== DCUN1D3 – DCN1-like protein 3, Homo sapiens [Q8IWE4] ==

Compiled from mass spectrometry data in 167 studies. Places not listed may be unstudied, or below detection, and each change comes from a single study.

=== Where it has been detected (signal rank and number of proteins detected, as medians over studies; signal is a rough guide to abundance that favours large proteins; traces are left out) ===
• fibroblasts (Homo sapiens with Human betaherpesvirus 5) | rank 2500 of 6900 (1 study)
• cultured adipocytes | rank 2500 of 6000 (1 study)
• germinal vesicle oocytes | rank 2500 of 6000 (1 study)
• SGBS preadipocytes | rank 1700 of 2600 (1 study)
• fibroblasts | rank 3000 of 7200 (2 studies, 2200 to 3800)
• cardiac endothelial cells | rank 3400 of 8400 (1 study)
• kidney endothelial cells | rank 3600 of 8500 (1 study)
• pleura | rank 2900 of 5500 (1 study)
• subcutaneous adipose tissue | rank 2700 of 4800 (2 studies, 2000 to 3400)
• blood outgrowth endothelial cells | rank 3600 of 8300 (1 study)
• dermal fibroblasts | rank 3400 of 7100 (2 studies, 3200 to 3500)
• mesenchymal stem cells | rank 3300 of 6900 (2 studies, 2500 to 4200)
• liver endothelial cells | rank 3700 of 8400 (1 study)
• bone marrow mesenchymal stromal cells | rank 3100 of 5800 (1 study)
• synovial fibroblasts | rank 3200 of 6000 (1 study)
• lung endothelial cells | rank 3800 of 8500 (1 study)
• telencephalic organoids | rank 3200 of 5900 (1 study)
• HUVEC | rank 3900 of 8500 (3 studies, 3000 to 6100)
• SW480 cells | rank 3500 of 6900 (5 studies, 2700 to 4100)
• SUM159PT cells | rank 3600 of 7200 (1 study)
• A375 cells | rank 3800 of 7500 (2 studies, 1500 to 6000)
• A-498 cells | rank 3700 of 7400 (1 study)
• soleus muscle | rank 3300 of 5800 (1 study)
• mesangial cells | rank 3600 of 6800 (1 study)
• iPSC-derived neural cells | rank 4000 of 8300 (1 study)
• endothelial colony forming cells | rank 4100 of 8300 (1 study)
• pericytes (Homo sapiens with Severe acute respiratory syndrome coronavirus 2) | rank 3600 of 6500 (1 study)
• pericytes (Homo sapiens with Human immunodeficiency virus 1 with Severe acute respiratory syndrome coronavirus 2) | rank 3700 of 6500 (1 study)
• MCF7 cells | rank 4300 of 8900 (1 study)
• LPS141 cells | rank 3800 of 6600 (1 study)
• breast | rank 4000 of 7300 (1 study)
• aortic endothelial cells | rank 4300 of 8600 (1 study)
• Huh7 cells | rank 4300 of 8600 (4 studies, 4100 to 5900)
• Hs 578T cells | rank 3600 of 5800 (1 study)
• aortic smooth muscle cells | rank 3400 of 5300 (1 study)
• brain endothelial cells | rank 4400 of 8500 (1 study)
• astrocytes | rank 3600 of 5600 (1 study)
• IMR-90 cells | rank 4100 of 7500 (1 study)
• testis | rank 3600 of 5700 (1 study)
• A673 cells | rank 3800 of 6300 (1 study)
• hepatic stellate cells | rank 3900 of 6400 (1 study)
• pancreatic tumor | rank 4200 of 7600 (1 study)
• iPSC-derived cardiomyocytes | rank 4500 of 8800 (2 studies, 3800 to 5200)
• induced neurons | rank 4600 of 8700 (2 studies, 4400 to 4800)
• HepG2 cells | rank 4400 of 8000 (6 studies, 2500 to 5400)
• hESC-derived organoids | rank 4100 of 7200 (1 study)
• skin fibroblasts | rank 4200 of 7300 (2 studies, 2300 to 6100)
• HFFF-TERT fibroblasts (Homo sapiens with human cytomegalovirus) | rank 4200 of 7300 (1 study)
• astrocytes (Homo sapiens with Human immunodeficiency virus 1 with Severe acute respiratory syndrome coronavirus 2) | rank 3700 of 5600 (1 study)
• liver sinusoidal endothelial cells | rank 4100 of 6800 (1 study)
• SW620 cells | rank 4100 of 7000 (2 studies, 4000 to 4300)
• monocyte-derived macrophages | rank 3800 of 5800 (1 study)
• astrocytes (Homo sapiens with Severe acute respiratory syndrome coronavirus 2) | rank 3700 of 5600 (1 study)
• 2-cell embryo | rank 3900 of 6100 (1 study)
• pericytes | rank 4100 of 6500 (1 study)
• colon cancer cells | rank 4000 of 6100 (1 study)
• induced pluripotent stem cells | rank 4600 of 8000 (3 studies, 3500 to 4600)
• KM12SM cells | rank 4200 of 6700 (1 study)
• synovial membrane | rank 4300 of 7000 (1 study)
• RKO cells | rank 4300 of 7000 (1 study)
• DKFZ-BT40 cells | rank 3900 of 5600 (1 study)
• iPSC-derived dopaminergic neurons | rank 4800 of 8800 (1 study)
• HCT116 cells | rank 4700 of 8100 (8 studies, middle half 4000 to 5400)
• cholangiocytes | rank 4500 of 7500 (1 study)
• kidney tubular epithelial cells | rank 5000 of 9200 (1 study)
• valve interstitial cells | rank 4500 of 7600 (1 study)
• placenta barrier model | rank 4400 of 7000 (1 study)
• U-87 MG cells | rank 4800 of 7900 (2 studies, 4500 to 5000)
• LS1034 cells | rank 4800 of 7900 (1 study)
• white matter | rank 4500 of 6900 (1 study)
• GP2d cells | rank 4400 of 6700 (1 study)
• U2OS cells | rank 4800 of 7800 (4 studies, 4300 to 5900)
• HT-1080 cells | rank 5100 of 8500 (2 studies, 4500 to 5600)
• A549 cells (Homo sapiens with Influenza A virus) | rank 5100 of 8600 (1 study)
• SNU-C5 cells (Homo sapiens with Escherichia coli) | rank 5300 of 9100 (1 study)
• ARPE-19 cells | rank 5000 of 8300 (1 study)
• SNU-C5 cells | rank 4900 of 8000 (1 study)
• prefrontal cortex | rank 5200 of 8500 (1 study)
• MFM223 and MDA-MB-231 cells | rank 4700 of 6900 (1 study)
• PC-3 cells | rank 5100 of 8300 (2 studies, 4600 to 5600)
• lentoid bodies | rank 5300 of 8700 (1 study)
• iPSC-derived neurons | rank 5100 of 8100 (3 studies, 4500 to 5200)
• iPSC-derived macrophages | rank 5400 of 9100 (1 study)
• hTERT RPE-1 cells | rank 4800 of 7100 (1 study)
• TEX cells | rank 4700 of 6800 (1 study)
• embryoid bodies | rank 5600 of 9500 (1 study)
• MDA-MB-231 cells | rank 5300 of 8500 (4 studies, 4000 to 5700)
• N/TERT-1 keratinocytes | rank 4800 of 6900 (1 study)
• bone marrow mesenchymal stem cells | rank 4900 of 7100 (1 study)
• cultured cancer cells | rank 5300 of 8300 (1 study)
• SU.86.86 cells | rank 5200 of 7900 (1 study)
• KBM-7 cells | rank 5100 of 7500 (1 study)
• NCI-H929 cells | rank 5400 of 8500 (1 study)
• 1321N1 cells | rank 6200 of 11000 (1 study)
• leukemic stem/progenitor cells | rank 5300 of 7800 (1 study)
• SK-MEL-28 cells | rank 6200 of 11000 (1 study)
• HFFF-TERT fibroblasts (Homo sapiens with Human betaherpesvirus 5) | rank 5300 of 7800 (1 study)
• HT-29 cells | rank 5800 of 8300 (2 studies, 5200 to 6300)
• SH-SY5Y cells | rank 6000 of 8900 (2 studies, 5900 to 6100)
• JJN-3 cells | rank 5900 of 8400 (1 study)
• LS180 cells | rank 7100 of 11000 (1 study)

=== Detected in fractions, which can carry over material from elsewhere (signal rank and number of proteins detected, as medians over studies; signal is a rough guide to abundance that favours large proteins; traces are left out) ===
• A549 cells, late endosomes (Homo sapiens with Influenza A virus) | rank 1200 of 7200 (1 study)
• A549 cells, early endosomes (Homo sapiens with Influenza A virus) | rank 1200 of 7400 (1 study)
• neuroblastoma xenograft, plasma membrane | rank 1300 of 4400 (1 study)

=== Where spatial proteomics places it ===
• plasma membrane | Flp-In 293 cells, MRC-5 cells, HFFF2 cells, U2OS cells, liver, SGBS adipocytes, SGBS preadipocytes, iNeurons, A549 cells
• cytoplasm | MRC-5 cells, fibroblasts

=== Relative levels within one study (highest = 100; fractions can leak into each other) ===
• biliary tract cancer cell lines 100, central nervous system cancer cell lines 93, pleura cancer cell lines 86, thyroid cancer cells 66, down to haematopoietic and lymphoid cancer cell lines 25
• BT-549 cells 100, LCC2 cells 64, HCC1937 cells 62, HCC1954 cells 61, down to HCC70 cells 48
• BT-549 cells 100, HCC1937 cells 99, SUM185PE cells 90, MDA-MB-231 cells 72, down to HCC2157 cells 51
• TALL-104 cells 100, Kasumi-10 cells 76, COG-LL-402h cells 75, COG-LL-394h cells 70, down to TANOUE cells 39
• adipocytes 100, white adipose tissue 75, stromal vascular fraction 22
• fractions of MDA-MB-231 cells: motile vesicles 100, small extracellular vesicles 73, blebbisomes 64, large extracellular vesicles 35

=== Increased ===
• human 1BR3-hTERT immortalized fibroblasts | 6 Gy irradiation (48 h) vs untreated, in PBRM1 knockout cells | 1.7-fold (n=2)
• human A549 lung adenocarcinoma cells | bleomycin (60 ug/mL, 72 h) vs DMSO control | 1.6-fold (n=5)
• human ASC/TERT1 adipose-derived mesenchymal stem cells carrying an empty vector | osteogenic induction for 14 days vs growth medium (day 0), mock control cells | 1.6-fold (n=3)
• primary normal human bronchial epithelial cells (NHBE) grown in culture | SARS-CoV infection vs mock, both vehicle-treated | 2-fold (n=6)
• primary normal human bronchial epithelial cells (NHBE) grown in culture | SARS-CoV-2 infection vs mock, both vehicle-treated | 2.3-fold (n=6)
• 10-week cortical organoids differentiated from human induced pluripotent stem cells vs human induced pluripotent stem cells (UCLiOO017-A-1 line) | cortical organoids (IDMA medium) vs undifferentiated iPSCs | quantified only in IDMA organoid (n=3)
• cultured human cells | STM METTL3 inhibitor vs DMSO | 1.6-fold (n=4)
• human neural stem cells differentiated in culture for 14 days vs human neural stem cells in culture | 14 days of differentiation (PBS) vs undifferentiated | 2-fold (n=3)
• adipocytes differentiated in culture from stromal vascular fraction cells of human subcutaneous adipose tissue | rosiglitazone vs solvent control | 2.9-fold (n=7)
• human HEK293 wild-type cells | hypoxia (1% O2, 1 week) vs normoxia (21% O2) | 2.7-fold (n=3)
• human HEK293T cells | chronic heat stress 39 °C for 4 days vs 37 °C, wild type | 1.8-fold (n=3)
• human HEK293T cells | chronic heat stress 39 °C for 4 days vs 37 °C, Hsp90α knockout | 3.4-fold (n=3)
• human HEK293T cells | chronic heat stress 39 °C for 4 days vs 37 °C, Hsp90β knockout | 2.7-fold (n=3)
• human HT29 colorectal cancer cells | PHD2 and GSTP1 double knockout vs control | 1.9-fold (n=3)
• proliferative early-passage human IMR90 lung fibroblasts | Inflachromene (5 days) vs untreated | 1.9-fold (n=3)
• proliferative early-passage human IMR90 lung fibroblasts | serum starvation (0.01% FBS, 1 day) vs complete medium | 1.6-fold (n=3)
• human iPSC-derived cells carrying doxycycline-inducible NGN2, cultured feeder-free | day 7 of neuronal induction vs undifferentiated iPSCs | 2.1-fold (n=3)
• human iPSC-derived cells carrying doxycycline-inducible NGN2, cultured feeder-free | day 14 of neuronal induction vs undifferentiated iPSCs | 2.7-fold (n=3)
• human iPSC-derived macrophages (KOLF2 line) differentiated in culture | LPS (24 h) vs unstimulated | 2-fold (n=3)
• human KOLF2.1J iPSCs differentiated into neurons in culture | day 10 of neuronal differentiation vs undifferentiated iPSCs | 1.7-fold (n=5)
• human KOLF2.1J iPSCs differentiated into neurons in culture | day 14 of neuronal differentiation vs undifferentiated iPSCs | 2.1-fold (n=5)
• human KOLF2.1J iPSCs differentiated into neurons in culture | day 21 of neuronal differentiation vs undifferentiated iPSCs | 2.6-fold (n=5)
• human KOLF2.1J iPSCs differentiated into neurons in culture | day 28 of neuronal differentiation vs undifferentiated iPSCs | 2.2-fold (n=5)
• human iPSC-derived (KOLF2.1J) neurons differentiated for 21 days | HSV-1 (MOI 0.1, 5 days) vs mock infection | 1.7-fold (n=3)
• human iPSC-derived (KOLF2.1J) neurons differentiated for 21 days | HSV-1 (MOI 1, 5 days) vs mock infection | 1.7-fold (n=3)
• human Ff-I01 iPSCs differentiated into hepatocyte-like cells in 2D culture | day 4 of differentiation vs day 0 iPSCs | 1.5-fold (n=2)
• human Ff-I01 iPSCs differentiated into hepatocyte-like cells in 2D culture | day 7 of differentiation vs day 0 iPSCs | 2.5-fold (n=3)
• human Ff-I01 iPSCs differentiated into hepatocyte-like cells in 2D culture | day 9 of differentiation vs day 0 iPSCs | 2.3-fold (n=3)
• human Ff-I01 iPSCs differentiated into hepatocyte-like cells in 2D culture | day 11 of differentiation vs day 0 iPSCs | 1.9-fold (n=3); this study has 3 more such comparisons
• human JMSU1 bladder cancer cells | erdafitinib-resistant vs parental | 1.6-fold (n=3)
• human K029A melanoma cells | chronic BRAF-inhibitor resistant vs parental, both DMSO-treated | 1.4-fold (n=3)
• human LX-2 hepatic stellate cell line lysates | TGF-β1 vs untreated | 1.6-fold (n=6)
• human MDA-MB-231 breast cancer cells | palbociclib (7 days) vs DMSO, in serum-containing medium | 1.3-fold (n=2)
• in vitro polarized macrophages derived from blood monocytes of healthy donors | M1 polarization (LPS + IFN-gamma) vs M2 polarization (IL-4 + IL-13) | 2.8-fold (n=3)
• human OMM2.5 uveal melanoma cells expressing Cas9 with a doxycycline-inducible CDS2 sgRNA | doxycycline-induced CDS2 knockout vs DMSO vehicle | 1.5-fold (n=3)
• human PANC-1 pancreatic cancer cells | RMC-7977 (168 h) vs DMSO | 1.5-fold (n=3)
• human PaTu-8902 pancreatic cancer cells | 500 nM brequinar (7 days) vs DMSO | 1.5-fold (n=3)
• human PaTu-8988T pancreatic cancer cells | 5 uM brequinar (24 h) vs DMSO | 1.4-fold (n=3)
• human RD-ES Ewing sarcoma cells with doxycycline-inducible EWSR1-FLI1 shRNA | doxycycline-induced EWSR1-FLI1 knockdown vs untreated | 1.6-fold (n=3)
• primary human retinal endothelial cells | miR-143 mimic vs scrambled control miRNA | 2.1-fold (n=4)
• human induced pluripotent stem cell-derived retinal pigment epithelium monolayers | 12 h after enzymatic dissociation vs undissociated monolayer | 1.3-fold (n=3)
• human induced pluripotent stem cell-derived retinal pigment epithelium monolayers | 48 h after enzymatic dissociation vs undissociated monolayer | 1.4-fold (n=3)
• human RPE1 cells arrested in G1 with palbociclib | palbociclib 6 days vs 2 days | 1.5-fold (n=3)
• human SEM B-cell acute lymphoblastic leukemia cells carrying an auxin-inducible degron on CTCF | CTCF degradation by IAA (48 h) vs untreated | 1.4-fold (n=3)
• human SH-SY5Y neuroblastoma cells | retinoic acid in 10% FBS for 6 days vs undifferentiated | 2.2-fold (n=3)
• human SH-SY5Y neuroblastoma cells | differentiation for 10 days vs undifferentiated, wild type | 1.7-fold (n=3)
• human SW620 colorectal adenocarcinoma cells vs human SW480 colorectal adenocarcinoma cells | SW620 vs SW480 cells | 1.4-fold (n=3)
• chromatin fraction of human U2OS cells | H2O2 (60 min) vs untreated | 2.2-fold (n=4)
• human WI-38 fibroblast cells | aging vs control | 1.9-fold

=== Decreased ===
• concentrated conditioned medium of human bone marrow-derived multipotent stromal cells cultured in serum-free medium | CHIR99021 vs untreated | 2-fold (n=4)
• surgically resected breast tissue from patients with triple-negative breast cancer | triple-negative breast tumor vs matched adjacent non-tumor tissue | 2.2-fold (n=9)
• human HCT116 colorectal cancer cells | BRG1 knockout after 8 months vs early time point | 1.9-fold (n=2)
• human induced pluripotent stem cells 201B7 vs human dermal fibroblasts HDF1388 in culture | iPSC 201B7 vs parental dermal fibroblasts | 4.7-fold (n=3)
• immortalized human KM155C25 skeletal muscle satellite cells | differentiation day 3 (72 h) vs proliferating myoblasts (day -1) | 1.4-fold (n=3)
• immortalized human KM155C25 skeletal muscle satellite cells | differentiation day 4 (96 h) vs proliferating myoblasts (day -1) | 1.4-fold (n=3)
• extracellular vesicles secreted by human MOLM-14 acute myeloid leukemia cells | 100 nM crenolanib vs DMSO control | 2.3-fold (n=3)
• extracellular vesicles secreted by human MOLM-14 acute myeloid leukemia cells | 10 nM crenolanib plus 50 nM HPI-1 vs DMSO control | 2-fold (n=3)
• human NB1 neuroblastoma cells | ALKAL2 with lorlatinib vs ALKAL2 alone, 24 h | 1.4-fold (n=2)
• pancreatic cells differentiated in vitro from human embryonic stem cell line HUES8 | day 59 duct-like organoids vs day 13 pancreatic progenitors | 1.5-fold (n=3)
• human SUM159 breast cancer cells | MZ1-resistant vs parental | 1.6-fold (n=4)
• tissue-engineered human veins | reconditioning with whole blood vs decellularized | 1.4-fold (n=15)

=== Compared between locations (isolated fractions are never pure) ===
• Homo sapiens | primary adipocytes vs stromal vascular fraction | 4.4-fold higher (n=7)
• Homo sapiens CD4+ T cells | membrane/organelle fraction vs cytosol, resting cells | 2.2-fold higher (n=3)
• Homo sapiens | cultured fibroblasts vs cultured keratinocytes | 3.3-fold higher (n=5)
• Homo sapiens foreskin fibroblasts | nuclear vs cytoplasmic fraction, mock-infected | 8.4-fold higher (n=3)
• Homo sapiens | immortalized HCMEC/D3 cells vs primary HBMVEC | 2.9-fold lower (n=3)
• extracellular vesicles from conditioned medium of human Jurkat cells | 100,000 g pellet vs 10,000 g pellet | 2.9-fold higher (n=3)
• Homo sapiens trophectoderm stem cells | extracellular vesicles vs whole cell lysate | quantified only in EVs (n=6)
• Homo sapiens | whole adipose tissue vs stromal vascular fraction | 3.5-fold higher (n=7)

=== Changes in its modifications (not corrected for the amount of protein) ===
• S168 phosphorylation (Q8IWE4): human RPE-1 retinal pigment epithelial cells | DYRK1A(WT)-SFB overexpression vs parental | 2-fold higher (n=4)
• S168 phosphorylation (Q8IWE4): human RPE-1 retinal pigment epithelial cells | kinase-dead DYRK1A(K188R)-SFB vs wild-type DYRK1A-SFB overexpression | 1.6-fold lower (n=4)
• S17 and/or S25 phosphorylation (Q8IWE4): human OE19 oesophageal adenocarcinoma cells | lapatinib (2 h) vs DMSO | 18-fold higher (n=3)
• S25 phosphorylation (Q8IWE4): human PANC-1 pancreatic carcinoma cells | vvDD-IL2 vaccinia virus infection vs mock | 2.3-fold higher (n=4)